**PGPEP1 (Pyroglutamyl-peptidase I) in Gallus gallus**

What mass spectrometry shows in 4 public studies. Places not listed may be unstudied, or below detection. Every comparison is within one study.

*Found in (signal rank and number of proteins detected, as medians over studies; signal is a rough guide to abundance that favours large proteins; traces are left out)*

• chondrogenic micromass culture	rank 2400 of 5900 (1 study)
• DT40 cells	rank 2200 of 4100 (1 study)
• liver	rank 3300 of 5300 (1 study)
• brain	rank 3700 of 6300 (1 study)

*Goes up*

• chondrogenic micromass cultures from chicken embryonic limb bud chondroprogenitor cells | day 15 vs day 1 of chondrogenic culture | 2.6× (n=3)
• chondrogenic micromass cultures from chicken embryonic limb bud chondroprogenitor cells | day 6 vs day 1 of chondrogenic culture | 1.9× (n=3)